# Pseudomonas aeruginosa plcB (Phospholipase C, PlcB) [A0A0H2ZK23]

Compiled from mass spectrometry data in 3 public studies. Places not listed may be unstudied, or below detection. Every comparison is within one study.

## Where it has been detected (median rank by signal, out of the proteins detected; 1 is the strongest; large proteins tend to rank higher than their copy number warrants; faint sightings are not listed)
pellicle biofilm  rank 1000 of 1800 (1 study)
cultured cells  rank 2000 of 3900 (1 study)

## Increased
nutrient-replete growth vs 48 h nitrogen starvation — Pseudomonas aeruginosa UCBPP-PA14 cells in MOPS minimal medium — quantified only in Nutrient replete (n=4)